== Annotated metabolites in the hepatopancreas of adult male common prawns (Palaemon serratus) ==

The hepatopancreas is the crustacean digestive gland, responsible for enzyme secretion, nutrient absorption and storage, and detoxification. It was dissected from mature male common prawns matched for size and moult stage, extracted in 75% methanol and profiled by untargeted reversed-phase LC-MS in positive ion mode.

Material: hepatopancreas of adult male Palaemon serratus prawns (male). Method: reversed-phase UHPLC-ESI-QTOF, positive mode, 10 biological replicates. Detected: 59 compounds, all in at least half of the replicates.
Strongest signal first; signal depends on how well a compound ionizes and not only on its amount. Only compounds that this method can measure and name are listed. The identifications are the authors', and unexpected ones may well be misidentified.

LPC 20:5; LPC 22:6; LPC 16:1; Ile-Val; Leucyl-Valine; Leu-Phe; Ile-Ile; Tryptophan; dGMP; Indole-3-acrylic acid; Phe-Ala; Ile-Leu; Isoleucyl-Phenylalanine; LPC 18:2; 6-Hydroxymelatonin; Alanyltyrosine; Phenylalanyl-glutamic acid; Leu-Pro-Leu; Tyr-Leu; Leu-Trp.
Val-Tyr; LPC 22:5; Glycyl-Phenylalanine; Pantothenic acid; Leu-Gly-Leu; Valyl-tryptophan; Leu-Gly-Ile; Guanosine; GMP; LPC 18:3; Leucyl-Leucine; LPC 16:0; Thr-Val-Ile; Glycylleucine: seen in 9 of 10; Phe-Pro; Riboflavin; Glutathione disulfide; Glu-Val-Phe; cGMP; Glu-Phe.
LPC 18:4; CAR 5:0; Tyr-Phe; Thr-Val-Leu; S-Adenosylhomocysteine; Phe-Trp; LPE 18:1: seen in 7 of 10; Tyr-Pro: seen in 9 of 10; Ser-Tyr; LPC 20:2: seen in 9 of 10; Trp-Met; LPC O-18:1; Mannose 1-phosphate; LPC 17:0: seen in 9 of 10; dAMP; D-Phenylalanine: seen in 9 of 10; N-Formylhistidine; Fructose 1-phosphate: seen in 9 of 10; CAR 6:0.

Alongside omega-3 lysophosphatidylcholines, hydrophobic di- and tripeptides such as Ile-Val, Leu-Val and Leu-Pro-Leu are abundant, in keeping with digestion of dietary protein. Because leucine and isoleucine share a mass, the peptide sequences are tentative.